**IFT140 P71L versus wild-type IFT140 interactome in human HEK293 cells**

IFT140 is a subunit of intraflagellar transport complex A (IFT-A), which carries cargo from the ciliary tip back to the base and brings certain membrane proteins into cilia. Missense mutations in IFT140 cause ciliopathies that range from isolated retinal dystrophy to skeletal disorders such as Mainzer-Saldino and Jeune syndrome. Strep/Flag-tagged wild-type or P71L IFT140 was stably expressed in HEK293 cells and purified with its bound partners on Strep-Tactin beads.

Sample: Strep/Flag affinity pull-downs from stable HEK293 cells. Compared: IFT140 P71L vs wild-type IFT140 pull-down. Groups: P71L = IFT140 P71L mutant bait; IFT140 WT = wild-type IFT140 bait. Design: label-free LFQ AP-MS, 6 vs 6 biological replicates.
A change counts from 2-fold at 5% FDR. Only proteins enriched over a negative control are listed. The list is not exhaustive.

Of 2389 proteins compared, none was higher and 4 lower in “P71L” than in “IFT140 WT”.

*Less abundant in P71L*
- WDR35 (WD repeat-containing protein 35) | 4.1x, 6/6 agree, q=0.0002
- WDR19 (WD repeat-containing protein 19) | 3.2x, 6/6 agree, q=0.0006
- TTC21B (Tetratricopeptide repeat protein 21B) | 3x, 6/6 agree, q=0.04
- IFT122 (Intraflagellar transport protein 122 homolog) | 2.9x, 6/6 agree, q=9e-05

The proteins that drop with the P71L bait are IFT-A partners of IFT140: WDR35, WDR19, TTC21B and IFT122. This points to weaker assembly of the complex around the mutant, though lower co-purification can also come from a less stable or less abundant bait.